## Gallus gallus GPAT3 – Glycerol-3-phosphate acyltransferase 3 [Q5ZLL8]

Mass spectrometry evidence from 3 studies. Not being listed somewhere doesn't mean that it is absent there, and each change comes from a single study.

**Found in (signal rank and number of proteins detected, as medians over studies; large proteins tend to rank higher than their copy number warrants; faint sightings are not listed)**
  midbrain [no. 3500 of 5800 (1 study)]
  brain [no. 3700 of 6300 (1 study)]

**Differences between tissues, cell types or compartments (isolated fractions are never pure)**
  Gallus gallus embryo cells | migrasomes (collagen) vs cell body | 2.6x lower (n=3)
  Gallus gallus embryo cells | migrasomes (trypsin) vs cell body | 2.6x lower (n=2)